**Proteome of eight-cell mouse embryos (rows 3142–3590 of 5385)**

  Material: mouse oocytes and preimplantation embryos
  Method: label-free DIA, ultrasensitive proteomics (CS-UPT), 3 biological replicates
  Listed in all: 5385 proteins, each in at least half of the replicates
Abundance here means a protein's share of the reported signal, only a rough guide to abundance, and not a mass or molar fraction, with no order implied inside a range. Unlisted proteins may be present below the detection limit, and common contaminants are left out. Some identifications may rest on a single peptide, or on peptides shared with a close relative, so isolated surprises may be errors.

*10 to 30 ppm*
Gene	Protein id	Protein
Aak1	Q3UHJ0	AP2-associated protein kinase 1
Abcb6	Q9DC29	ATP-binding cassette sub-family B member 6
Acad8	Q9D7B6	Isobutyryl-CoA dehydrogenase, mitochondrial
Aebp2	Q9Z248	Zinc finger protein AEBP2
Ago2	Q8CJG0	Protein argonaute-2
Agpat1	O35083	1-acyl-sn-glycerol-3-phosphate acyltransferase alpha
Agpat3	Q9D517	1-acyl-sn-glycerol-3-phosphate acyltransferase gamma
Agpat5	Q9D1E8	1-acyl-sn-glycerol-3-phosphate acyltransferase epsilon
Ahcyl1	Q80SW1	S-adenosylhomocysteine hydrolase-like protein 1
Akap10	O88845	A-kinase anchor protein 10, mitochondrial
Akap17b	A2A3V1	A-kinase anchor protein 17B
Akt1s1	Q9D1F4	Proline-rich AKT1 substrate 1
Aldh1b1	Q9CZS1	Aldehyde dehydrogenase X, mitochondrial
Aldh3a2	P47740	Aldehyde dehydrogenase family 3 member A2
Alg13	Q9D8C3	UDP-N-acetylglucosamine transferase subunit ALG13
Amfr	Q9R049	E3 ubiquitin-protein ligase AMFR
Anapc10	Q8K2H6	Anaphase-promoting complex subunit 10
Ankrd17	Q99NH0	Ankyrin repeat domain-containing protein 17
Ankrd27	Q3UMR0	Ankyrin repeat domain-containing protein 27
Ano10	Q8BH79	Anoctamin-10
Anp32e	P97822	Acidic leucine-rich nuclear phosphoprotein 32 family member E
Ap2a2	P17427	AP-2 complex subunit alpha-2
Aplf	Q9D842	Aprataxin and PNK-like factor
Arfgef2	A2A5R2	Brefeldin A-inhibited guanine nucleotide-exchange protein 2
Armh3	Q6PD19	Armadillo-like helical domain-containing protein 3
Asap1	Q9QWY8	Arf-GAP with SH3 domain, ANK repeat and PH domain-containing protein 1
Atg2a	Q6P4T0	Autophagy-related protein 2 homolog A
Atn1	O35126	Atrophin-1
Atp11c	Q9QZW0	Phospholipid-transporting ATPase 11C
Atp6v0a4	Q920R6	V-type proton ATPase 116 kDa subunit a 4
Atp9a	O70228	Probable phospholipid-transporting ATPase IIA
Auh	Q9JLZ3	Methylglutaconyl-CoA hydratase, mitochondrial
B2m	P01887	Beta-2-microglobulin
Babam1	Q3UI43	BRISC and BRCA1-A complex member 1
Bcl2l1	Q64373	Bcl-2-like protein 1
Bet1	O35623	BET1 homolog
Blvrb	Q923D2	Flavin reductase (NADPH)
Brap	Q99MP8	BRCA1-associated protein
Brca2	P97929	Breast cancer type 2 susceptibility protein homolog
Brcc3	P46737	Lys-63-specific deubiquitinase BRCC36
Brd2	Q7JJ13	Bromodomain-containing protein 2
Brd4	Q9ESU6	Bromodomain-containing protein 4
Bysl	O54825	Bystin
C1qbp	O35658	Complement component 1 Q subcomponent-binding protein, mitochondrial
Capn7	Q9R1S8	Calpain-7
Ccdc186	Q8C9S4	Coiled-coil domain-containing protein 186
Ccdc25	Q78PG9	Coiled-coil domain-containing protein 25
Ccdc47	Q9D024	PAT complex subunit CCDC47
Ccdc69	Q3TCJ8	Coiled-coil domain-containing protein 69
Ccdc90b	Q8C3X2	Coiled-coil domain-containing protein 90B, mitochondrial
Ccnk	O88874	Cyclin-K
Ccnt1	Q9QWV9	Cyclin-T1
Cd63	P41731	CD63 antigen
Cdca5	Q9CPY3	Sororin
Cdk4	P30285	Cyclin-dependent kinase 4
Cdkn2aip	Q8BI72	CDKN2A-interacting protein
Ceacam2	Q925P2	Cell adhesion molecule CEACAM2
Cebpz	P53569	CCAAT/enhancer-binding protein zeta
Cers5	Q9D6K9	Ceramide synthase 5
Cfap298	Q8BL95	Cilia- and flagella-associated protein 298
Cfap97	Q6ZPR1	Cilia- and flagella-associated protein 97
Chd1l	Q9CXF7	Chromodomain-helicase-DNA-binding protein 1-like
Chkb	O55229	Choline/ethanolamine kinase
Chlsn	Q9CXL3	Cholesin
Chmp3	Q9CQ10	Charged multivesicular body protein 3
Chtop	Q9CY57	Chromatin target of PRMT1 protein
Ciao3	Q7TMW6	Cytosolic iron-sulfur assembly component 3
Clcn7	O70496	H(+)/Cl(-) exchange transporter 7
Clip2	Q9Z0H8	CAP-Gly domain-containing linker protein 2
Clp1	Q99LI9	Polyribonucleotide 5'-hydroxyl-kinase Clp1
Cmtm4	Q8CJ61	CKLF-like MARVEL transmembrane domain-containing protein 4
Cog2	Q921L5	Conserved oligomeric Golgi complex subunit 2
Commd2	Q8BXC6	COMM domain-containing protein 2
Comtd1	Q8BIG7	Catechol O-methyltransferase domain-containing protein 1
Cotl1	Q9CQI6	Coactosin-like protein
Cox18	Q8VC74	Cytochrome c oxidase assembly protein COX18, mitochondrial
Cpa4	Q6P8K8	Carboxypeptidase A4
Cpsf2	O35218	Cleavage and polyadenylation specificity factor subunit 2
Creb1	Q01147	Cyclic AMP-responsive element-binding protein 1
Csk	P41241	Tyrosine-protein kinase CSK
Cstf2t	Q8C7E9	Cleavage stimulation factor subunit 2 tau variant
Ctcf	Q61164	Transcriptional repressor CTCF
Ctdp1	Q7TSG2	RNA polymerase II subunit A C-terminal domain phosphatase
Ctr9	Q62018	RNA polymerase-associated protein CTR9 homolog
Ctsb	P10605	Cathepsin B
Dcaf1	Q80TR8	DDB1- and CUL4-associated factor 1
Dctd	Q8K2D6	Deoxycytidylate deaminase
Ddrgk1	Q80WW9	DDRGK domain-containing protein 1
Ddx10	Q80Y44	Probable ATP-dependent RNA helicase DDX10
Ddx31	Q6NZQ2	ATP-dependent DNA helicase DDX31
Ddx51	Q6P9R1	ATP-dependent RNA helicase DDX51
Decr2	Q9WV68	Peroxisomal 2,4-dienoyl-CoA reductase [(3E)-enoyl-CoA-producing]
Dennd3	A2RT67	DENN domain-containing protein 3
Dhrs7b	Q99J47	Dehydrogenase/reductase SDR family member 7B
Dnajc15	Q78YY6	DnaJ homolog subfamily C member 15
Dnlz	Q9D113	DNL-type zinc finger protein
Dock1	Q8BUR4	Dedicator of cytokinesis protein 1
Dpf2	Q61103	Zinc finger protein ubi-d4
Drosha	Q5HZJ0	Ribonuclease 3
Dtnbp1	Q91WZ8	Dysbindin
Dym	Q8CHY3	Dymeclin
Dynlrb1	P62627	Dynein light chain roadblock-type 1
Eif2d	Q61211	Eukaryotic translation initiation factor 2D
Eipr1	Q8K0G5	EARP and GARP complex-interacting protein 1
Elmo1	Q8BPU7	Engulfment and cell motility protein 1
Elp1	Q7TT37	Elongator complex protein 1
Emc6	Q9CQW0	ER membrane protein complex subunit 6
Emg1	O35130	Ribosomal RNA small subunit methyltransferase NEP1
Eml4	Q3UMY5	Echinoderm microtubule-associated protein-like 4
Enoph1	Q8BGB7	Enolase-phosphatase E1
Entpd6	Q3U0P5	Ectonucleoside triphosphate diphosphohydrolase 6
Eny2	Q9JIX0	Transcription and mRNA export factor ENY2
Epb41	P48193	Protein 4.1
Esf1	Q3V1V3	ESF1 homolog
Esrp1	Q3US41	Epithelial splicing regulatory protein 1
Exoc4	O35382	Exocyst complex component 4
Exoc8	Q6PGF7	Exocyst complex component 8
Exosc6	Q8BTW3	Exosome complex component MTR3
Exosc8	Q9D753	Exosome complex component RRP43
Exosc9	Q9JHI7	Exosome complex component RRP45
Fam136a	Q9CR98	Protein FAM136A
Fam221a	Q8C790	Protein FAM221A
Fam98b	Q80VD1	Protein FAM98B
Far1	Q922J9	Fatty acyl-CoA reductase 1
Fcf1	Q9CTH6	rRNA-processing protein FCF1 homolog
Fdps	Q920E5	Farnesyl pyrophosphate synthase
Fip1l1	Q9D824	Pre-mRNA 3'-end-processing factor FIP1
Flot2	Q60634	Flotillin-2
Frg1	P97376	Protein FRG1
Fth1	P09528	Ferritin heavy chain
Gabpb1	Q00420	GA-binding protein subunit beta-1
Galnt1	O08912	Polypeptide N-acetylgalactosaminyltransferase 1
Gapdhs	Q64467	Glyceraldehyde-3-phosphate dehydrogenase, testis-specific
Gba1	P17439	Lysosomal acid glucosylceramidase
Gcfc2	Q8BKT3	Intron Large complex component GCFC2
Gdpgp1	Q3TLS3	GDP-D-glucose phosphorylase 1
Gga2	Q6P5E6	ADP-ribosylation factor-binding protein GGA2
Ggact	Q923B0	Gamma-glutamylaminecyclotransferase
Gid4	Q9CPY6	Glucose-induced degradation protein 4 homolog
Gigyf2	Q6Y7W8	GRB10-interacting GYF protein 2
Gipc1	Q9Z0G0	PDZ domain-containing protein GIPC1
Git2	Q9JLQ2	ARF GTPase-activating protein GIT2
Gmppa	Q922H4	Mannose-1-phosphate guanylyltransferase regulatory subunit alpha
Golga4	Q91VW5	Golgin subfamily A member 4
Golph3	Q9CRA5	Golgi phosphoprotein 3
Gosr1	O88630	Golgi SNAP receptor complex member 1
Got2	P05202	Aspartate aminotransferase, mitochondrial
Gphn	Q8BUV3	Gephyrin
Gpkow	Q56A08	G-patch domain and KOW motifs-containing protein
Grsf1	Q8C5Q4	G-rich sequence factor 1
Gtf2i	Q9ESZ8	General transcription factor II-I
Gtf3c2	Q8BL74	General transcription factor 3C polypeptide 2
H2ac21	Q64522	Histone H2A type 2-B
Haus1	Q8BHX1	HAUS augmin-like complex subunit 1
Haus4	Q8BFT2	HAUS augmin-like complex subunit 4
Hccs	P53702	Holocytochrome c-type synthase
Hdac2	P70288	Histone deacetylase 2
Hdhd3	Q9CYW4	Haloacid dehalogenase-like hydrolase domain-containing protein 3
Helq	Q2VPA6	Helicase POLQ-like
Helz	Q6DFV5	Probable helicase with zinc finger domain
Hibch	Q8QZS1	3-hydroxyisobutyryl-CoA hydrolase, mitochondrial
Hmox2	O70252	Heme oxygenase 2
Hook3	Q8BUK6	Protein Hook homolog 3
Hpcal1	P62748	Hippocalcin-like protein 1
Htatip2	Q9Z2G9	Protein HTATIP2
Icmt	Q9EQK7	Protein-S-isoprenylcysteine O-methyltransferase
Inpp5k	Q8C5L6	Inositol polyphosphate 5-phosphatase K
Irf2bpl	Q8K3X4	Probable E3 ubiquitin-protein ligase IRF2BPL
Iscu	Q9D7P6	Iron-sulfur cluster assembly enzyme ISCU
Isoc2a	P85094	Isochorismatase domain-containing protein 2A
Isy1	Q69ZQ2	Pre-mRNA-splicing factor ISY1 homolog
Itpk1	Q8BYN3	Inositol-tetrakisphosphate 1-kinase
Ivns1abp	Q920Q8	Influenza virus NS1A-binding protein homolog
Iws1	Q8C1D8	Protein IWS1 homolog
Kctd5	Q8VC57	BTB/POZ domain-containing protein KCTD5
Kdm1a	Q6ZQ88	Lysine-specific histone demethylase 1A
Kdm3b	Q6ZPY7	Lysine-specific demethylase 3B
Kdsr	Q6GV12	3-ketodihydrosphingosine reductase
Kif20b	Q80WE4	Kinesin-like protein KIF20B
Klhdc4	Q921I2	Kelch domain-containing protein 4
Kyat3	Q71RI9	Kynurenine--oxoglutarate transaminase 3
Lactb2	Q99KR3	Endoribonuclease LACTB2
Lamtor3	O88653	Ragulator complex protein LAMTOR3
Laptm4b	Q91XQ6	Lysosomal-associated transmembrane protein 4B
Larp1	Q6ZQ58	La-related protein 1
Larp4b	Q6A0A2	La-related protein 4B
Lasp1	Q61792	LIM and SH3 domain protein 1
Lgals3	P16110	Galectin-3
Lig3	P97386	DNA ligase 3
Lman2l	P59481	VIP36-like protein
Map4k2	Q61161	Mitogen-activated protein kinase kinase kinase kinase 2
Mars2	Q499X9	Methionine--tRNA ligase, mitochondrial
Mcee	Q9D1I5	Methylmalonyl-CoA epimerase, mitochondrial
Mcm3ap	Q9WUU9	Germinal-center associated nuclear protein
Mdc1	Q5PSV9	Mediator of DNA damage checkpoint protein 1
Med23	Q80YQ2	Mediator of RNA polymerase II transcription subunit 23
Mettl13	Q91YR5	eEF1A lysine and N-terminal methyltransferase
Mfap1a/Mfap1b	C0HKD8	Microfibrillar-associated protein 1A
Mfn2	Q80U63	Mitofusin-2
Mib1	Q80SY4	E3 ubiquitin-protein ligase MIB1
Mink1	Q9JM52	Misshapen-like kinase 1
Mki67	E9PVX6	Proliferation marker protein Ki-67
Mlycd	Q99J39	Malonyl-CoA decarboxylase, mitochondrial
Morc3	F7BJB9	MORC family CW-type zinc finger protein 3
Mpi	Q924M7	Mannose-6-phosphate isomerase
Mre11	Q61216	Double-strand break repair protein MRE11
Mrpl11	Q9CQF0	Large ribosomal subunit protein uL11m
Mrpl27	Q99N92	Large ribosomal subunit protein bL27m
Mrpl28	Q9D1B9	Large ribosomal subunit protein bL28m
Mrpl3	Q99N95	Large ribosomal subunit protein uL3m
Mrpl37	Q921S7	Large ribosomal subunit protein mL37
Mrpl46	Q9EQI8	Large ribosomal subunit protein mL46
Mrpl51	Q9CPY1	Large ribosomal subunit protein mL51
Mrps18b	Q99N84	Small ribosomal subunit protein mS40
Mrps22	Q9CXW2	Small ribosomal subunit protein mS22
Mrps31	Q61733	Small ribosomal subunit protein mS31
Mrps33	Q9D2R8	Small ribosomal subunit protein mS33
Mtnd4	P03911	NADH-ubiquinone oxidoreductase chain 4
Mtpn	P62774	Myotrophin
Mtss1	Q8R1S4	Protein MTSS 1
Mycbp2	Q7TPH6	E3 ubiquitin-protein ligase MYCBP2
Mydgf	Q9CPT4	Myeloid-derived growth factor
Naa25	Q8BWZ3	N-alpha-acetyltransferase 25, NatB auxiliary subunit
Nadk	P58058	NAD kinase
Ncbp1	Q3UYV9	Nuclear cap-binding protein subunit 1
Nccrp1	G3X9C2	F-box only protein 50
Ndfip1	Q8R0W6	NEDD4 family-interacting protein 1
Ndufa5	Q9CPP6	NADH dehydrogenase [ubiquinone] 1 alpha subcomplex subunit 5
Ndufb5	Q9CQH3	NADH dehydrogenase [ubiquinone] 1 beta subcomplex subunit 5, mitochondrial
Ndufb7	Q9CR61	NADH dehydrogenase [ubiquinone] 1 beta subcomplex subunit 7
Nfkbib	Q60778	NF-kappa-B inhibitor beta
Nin	Q61043	Ninein
Ninj1	O70131	Ninjurin-1
Ninj2	Q9JL89	Ninjurin-2
Nkrf	Q8BY02	NF-kappa-B-repressing factor
Noc2l	Q9WV70	Nucleolar complex protein 2 homolog
Nol6	Q8R5K4	Nucleolar protein 6
Nsa2	Q9CR47	Ribosome biogenesis protein NSA2 homolog
Nt5c3b	Q3UFY7	7-methylguanosine phosphate-specific 5'-nucleotidase
Ntan1	Q64311	Protein N-terminal asparagine amidohydrolase
Nubp2	Q9R061	Cytosolic Fe-S cluster assembly factor NUBP2
Nucks1	Q80XU3	Nuclear ubiquitous casein and cyclin-dependent kinase substrate 1
Nudcd1	Q6PIP5	NudC domain-containing protein 1
Numb	Q9QZS3	Protein numb homolog
Nup50	Q9JIH2	Nuclear pore complex protein Nup50
Nvl	Q9DBY8	Nuclear valosin-containing protein-like
Odf1	Q61999	Outer dense fiber protein 1
Osbpl2	Q8BX94	Oxysterol-binding protein-related protein 2
Osbpl8	B9EJ86	Oxysterol-binding protein-related protein 8
Osgep	Q8BWU5	tRNA N6-adenosine threonylcarbamoyltransferase
Otub2	Q9CQX0	Ubiquitin thioesterase OTUB2
Otud4	B2RRE7	OTU domain-containing protein 4
P01864	P01864	Ig gamma-2A chain C region secreted form
P4ha1	Q60715	Prolyl 4-hydroxylase subunit alpha-1
Paf1	Q8K2T8	RNA polymerase II-associated factor 1 homolog
Patl1	Q3TC46	Protein PAT1 homolog 1
Pcnt	P48725	Pericentrin
Pdcd6	P12815	Programmed cell death protein 6
Pde6d	O55057	Retinal rod rhodopsin-sensitive cGMP 3',5'-cyclic phosphodiesterase subunit delta
Pepd	Q11136	Xaa-Pro dipeptidase
Pex3	Q9QXY9	Peroxisomal biogenesis factor 3
Pfdn5	Q9WU28	Prefoldin subunit 5
Phyh	O35386	Phytanoyl-CoA dioxygenase, peroxisomal
Phykpl	Q8R1K4	5-phosphohydroxy-L-lysine phospho-lyase
Pigk	Q9CXY9	GPI-anchor transamidase
Pik3c2a	Q61194	Phosphatidylinositol 4-phosphate 3-kinase C2 domain-containing subunit alpha
Pla2g6	P97819	85/88 kDa calcium-independent phospholipase A2
Plekha3	Q9ERS4	Pleckstrin homology domain-containing family A member 3
Plp2	Q9R1Q7	Proteolipid protein 2
Plpp3	Q99JY8	Phospholipid phosphatase 3
Pno1	Q9CPS7	RNA-binding protein PNO1
Pofut2	Q8VHI3	GDP-fucose protein O-fucosyltransferase 2
Pold1	P52431	DNA polymerase delta catalytic subunit
Pold2	O35654	DNA polymerase delta subunit 2
Poldip3	Q8BG81	Polymerase delta-interacting protein 3
Polr1d	P97304	DNA-directed RNA polymerases I and III subunit RPAC2
Polr1e	Q8K202	DNA-directed RNA polymerase I subunit RPA49
Polr2e	Q80UW8	DNA-directed RNA polymerases I, II, and III subunit RPABC1
Polr2l	P62876	DNA-directed RNA polymerases I, II, and III subunit RPABC5
Polr3g	Q6NXY9	DNA-directed RNA polymerase III subunit RPC7
Ppil1	Q9D0W5	Peptidyl-prolyl cis-trans isomerase-like 1
Ppp4r3b	Q922R5	Serine/threonine-protein phosphatase 4 regulatory subunit 3B
Ppp6r3	Q922D4	Serine/threonine-protein phosphatase 6 regulatory subunit 3
Ppt2	O35448	Lysosomal thioesterase PPT2
Pramel7	Q810Y8	Preferentially expressed antigen in melanoma-like protein 7
Prdm16	A2A935	Histone-lysine N-methyltransferase PRDM16
Prkar1b	P12849	cAMP-dependent protein kinase type I-beta regulatory subunit
Prkrip1	Q9CWV6	PRKR-interacting protein 1
Prpf4	Q9DAW6	U4/U6 small nuclear ribonucleoprotein Prp4
Ptcd3	Q14C51	Small ribosomal subunit protein mS39
Ptges3	Q9R0Q7	Prostaglandin E synthase 3
Ptrhd1	D3Z4S3	Putative peptidyl-tRNA hydrolase PTRHD1
Pum3	Q8BKS9	Pumilio homolog 3
Pus1	Q9WU56	Pseudouridylate synthase 1 homolog
Pwwp3a	Q6DID5	PWWP domain-containing DNA repair factor 3A
Q8VCE4	Q8VCE4	Uncharacterized protein C9orf40 homolog
Q9CWU4	Q9CWU4	UPF0690 protein C1orf52 homolog
Qtrt1	Q9JMA2	Queuine tRNA-ribosyltransferase catalytic subunit 1
Rab3il1	Q8VDV3	Guanine nucleotide exchange factor for Rab-3A
Rab4a	P56371	Ras-related protein Rab-4A
Rabep1	O35551	Rab GTPase-binding effector protein 1
Rabggtb	P53612	Geranylgeranyl transferase type-2 subunit beta
Rad17	Q6NXW6	Cell cycle checkpoint protein RAD17
Ralgps2	Q9ERD6	Ras-specific guanine nucleotide-releasing factor RalGPS2
Rbbp9	O88851	Serine hydrolase RBBP9
Rbm18	Q9CR83	Probable RNA-binding protein 18
Rbm47	Q91WT8	RNA-binding protein 47
Rchy1	Q9CR50	RING finger and CHY zinc finger domain-containing protein 1
Rdh12	Q8BYK4	Retinol dehydrogenase 12
Retreg3	Q9CQV4	Reticulophagy regulator 3
Rfc1	P35601	Replication factor C subunit 1
Riok3	Q9DBU3	Serine/threonine-protein kinase RIO3
Rnf122	Q8BP31	RING finger protein 122
Rprd1a	Q8VDS4	Regulation of nuclear pre-mRNA domain-containing protein 1A
Rps19bp1	Q8C6B9	Active regulator of SIRT1
Rps6ka6	Q7TPS0	Ribosomal protein S6 kinase alpha-6
Rreb1	Q3UH06	Ras-responsive element-binding protein 1
Rrp36	Q3UFY0	Ribosomal RNA processing protein 36 homolog
Rrp7a	Q9D1C9	Ribosomal RNA-processing protein 7 homolog A
Rsc1a1	Q9ER99	Regulatory solute carrier protein family 1 member 1
Rsu1	Q01730	Ras suppressor protein 1
Rtf1	A2AQ19	RNA polymerase-associated protein RTF1 homolog
Rtn3	Q9ES97	Reticulon-3
Rtn4	Q99P72	Reticulon-4
Sapcd2	Q9D818	Suppressor APC domain-containing protein 2
Saraf	Q8R3Q0	Store-operated calcium entry-associated regulatory factor
Sardh	Q99LB7	Sarcosine dehydrogenase, mitochondrial
Satb1	Q60611	DNA-binding protein SATB1
Scaf8	Q6DID3	SR-related and CTD-associated factor 8
Scarb1	Q61009	Scavenger receptor class B member 1
Scrn2	Q8VCA8	Secernin-2
Scyl3	Q9DBQ7	Protein-associating with the carboxyl-terminal domain of ezrin
Sdhd	Q9CXV1	Succinate dehydrogenase [ubiquinone] cytochrome b small subunit, mitochondrial
Sec11a	Q9R0P6	Signal peptidase complex catalytic subunit SEC11A
Selenos	Q9BCZ4	Selenoprotein S
Serpinb5	P70124	Serpin B5
Serpinb6	Q60854	Serpin B6
Shmt1	P50431	Serine hydroxymethyltransferase, cytosolic
Sirt1	Q923E4	NAD-dependent protein deacetylase sirtuin-1
Slain2	Q8CI08	SLAIN motif-containing protein 2
Slc16a1	P53986	Monocarboxylate transporter 1
Slc25a13	Q9QXX4	Electrogenic aspartate/glutamate antiporter SLC25A13, mitochondrial
Slc25a14	Q9Z2B2	Brain mitochondrial carrier protein 1
Slc25a25	A2ASZ8	Mitochondrial adenyl nucleotide antiporter SLC25A25
Slc25a48	Q8BW66	Solute carrier family 25 member 48
Slc2a1	P17809	Solute carrier family 2, facilitated glucose transporter member 1
Slc35b3	Q922Q5	Adenosine 3'-phospho 5'-phosphosulfate transporter 2
Slc35f2	Q7TML3	Solute carrier family 35 member F2
Slc7a11	Q9WTR6	Cystine/glutamate transporter
Slc7a5	Q9Z127	Large neutral amino acids transporter small subunit 1
Smarca2	Q6DIC0	SWI/SNF-related matrix-associated actin-dependent regulator of chromatin subfamily A member 2
Smarcb1	Q9Z0H3	SWI/SNF-related matrix-associated actin-dependent regulator of chromatin subfamily B member 1
Smc3	Q9CW03	Structural maintenance of chromosomes protein 3
Smg1	Q8BKX6	Serine/threonine-protein kinase SMG1
Smg8	Q8VE18	Nonsense-mediated mRNA decay factor SMG8
Smpd1	Q04519	Sphingomyelin phosphodiesterase
Smyd3	Q9CWR2	Histone-lysine N-methyltransferase SMYD3
Snap29	Q9ERB0	Synaptosomal-associated protein 29
Sorbs2	Q3UTJ2	Sorbin and SH3 domain-containing protein 2
Spc25	Q3UA16	Kinetochore protein Spc25
Spg21	Q9CQC8	Maspardin
Spout1	Q3UHX9	28S rRNA (uridine-N(3))-methyltransferase
Srfbp1	Q9CZ91	Serum response factor-binding protein 1
Ssr1	Q9CY50	Translocon-associated protein subunit alpha
Stag2	O35638	Cohesin subunit SA-2
Stk4	Q9JI11	Serine/threonine-protein kinase 4
Stmn3	O70166	Stathmin-3
Strn3	Q9ERG2	Striatin-3
Stx6	Q9JKK1	Syntaxin-6
Syap1	Q9D5V6	Synapse-associated protein 1
Sycp2l	A0A0M3U1B0	Synaptonemal complex protein 2-like
Syf2	Q9D198	Pre-mRNA-splicing factor SYF2
Szt2	A2A9C3	KICSTOR complex protein SZT2
Tbc1d13	Q8R3D1	TBC1 domain family member 13
Tbc1d23	Q8K0F1	TBC1 domain family member 23
Tbl2	Q9R099	Transducin beta-like protein 2
Tbx3	P70324	T-box transcription factor TBX3
Tdh	Q8K3F7	L-threonine 3-dehydrogenase, mitochondrial
Tdp2	Q9JJX7	Tyrosyl-DNA phosphodiesterase 2
Tdrd7	Q8K1H1	Tudor domain-containing protein 7
Tead1	P30051	Transcriptional enhancer factor TEF-1
Tead4	Q62296	Transcriptional enhancer factor TEF-3
Tenm4	Q3UHK6	Teneurin-4
Tes	P47226	Testin
Thoc2	B1AZI6	THO complex subunit 2
Tm9sf1	Q9DBU0	Transmembrane 9 superfamily member 1
Tma16	Q9CR02	Translation machinery-associated protein 16
Tmed1	Q3V009	Transmembrane emp24 domain-containing protein 1
Tmem143	Q8VD26	Transmembrane protein 143
Tmem165	P52875	Putative divalent cation/proton antiporter TMEM165
Tmem169	Q8BG50	Transmembrane protein 169
Tmem19	Q91W52	Transmembrane protein 19
Tmem33	Q9CR67	Transmembrane protein 33
Tmem59	Q9QY73	Transmembrane protein 59
Tnip1	Q9WUU8	TNFAIP3-interacting protein 1
Tom1l2	Q5SRX1	TOM1-like protein 2
Tor1b	Q9ER41	Torsin-1B
Tpm2	P58774	Tropomyosin beta chain
Trappc12	Q8K2L8	Trafficking protein particle complex subunit 12
Trip10	Q8CJ53	Cdc42-interacting protein 4
Trmt10c	Q3UFY8	tRNA methyltransferase 10 homolog C
Trrap	Q80YV3	Transformation/transcription domain-associated protein
Ttc19	Q8CC21	Tetratricopeptide repeat protein 19, mitochondrial
Ttc33	Q9D6K7	Tetratricopeptide repeat protein 33
Twf2	Q9Z0P5	Twinfilin-2
Txn2	P97493	Thioredoxin, mitochondrial
Txnrd3	Q99MD6	Thioredoxin reductase 3
Ubap2l	Q80X50	Ubiquitin-associated protein 2-like
Ube2j1	Q9JJZ4	Ubiquitin-conjugating enzyme E2 J1
Ube2q2	Q8K2Z8	Ubiquitin-conjugating enzyme E2 Q2
Ubr2	Q6WKZ8	E3 ubiquitin-protein ligase UBR2
Ubtf	P25976	Nucleolar transcription factor 1
Urod	P70697	Uroporphyrinogen decarboxylase
Usp33	Q8R5K2	Ubiquitin carboxyl-terminal hydrolase 33
Usp36	B1AQJ2	Ubiquitin carboxyl-terminal hydrolase 36
Usp37	Q8C0R0	Ubiquitin carboxyl-terminal hydrolase 37
Usp4	P35123	Ubiquitin carboxyl-terminal hydrolase 4
Utp11	Q9CZJ1	Probable U3 small nucleolar RNA-associated protein 11
Utp14a	Q640M1	U3 small nucleolar RNA-associated protein 14 homolog A
Utp15	Q8C7V3	U3 small nucleolar RNA-associated protein 15 homolog
Vps53	Q8CCB4	Vacuolar protein sorting-associated protein 53 homolog
Vps72	Q62481	Vacuolar protein sorting-associated protein 72 homolog
Vrk1	Q80X41	Serine/threonine-protein kinase VRK1
Vti1a	O89116	Vesicle transport through interaction with t-SNAREs homolog 1A
Wac	Q924H7	WW domain-containing adapter protein with coiled-coil
Washc1	Q8VDD8	WASH complex subunit 1
Washc5	Q8C2E7	WASH complex subunit 5
Wdr45	Q91VM3	WD repeat domain phosphoinositide-interacting protein 4
Wdr46	Q9Z0H1	WD repeat-containing protein 46
Wdr47	Q8CGF6	WD repeat-containing protein 47
Wdr73	Q9CWR1	Integrator complex assembly factor WDR73
Wdr74	Q8VCG3	WD repeat-containing protein 74
Wdr91	Q7TMQ7	WD repeat-containing protein 91
Wfs1	P56695	Wolframin
Wwp2	Q9DBH0	NEDD4-like E3 ubiquitin-protein ligase WWP2
Xpnpep3	B7ZMP1	Xaa-Pro aminopeptidase 3
Xpo4	Q9ESJ0	Exportin-4
Xrcc6	P23475	X-ray repair cross-complementing protein 6
Xrn1	P97789	5'-3' exoribonuclease 1
Ybx3	Q9JKB3	Y-box-binding protein 3
Yipf1	Q91VU1	Protein YIPF1
Yipf3	Q3UDR8	Protein YIPF3
Ypel5	P62700	Protein yippee-like 5
Yy1	Q00899	Transcriptional repressor protein YY1
Zap70	P43404	Tyrosine-protein kinase ZAP-70
Zc2hc1a	Q8BJH1	Zinc finger C2HC domain-containing protein 1A
Zc3h14	Q8BJ05	Zinc finger CCCH domain-containing protein 14
Zc3h4	Q6ZPZ3	Zinc finger CCCH domain-containing protein 4
Znf431	E9QAG8	Zinc finger protein 431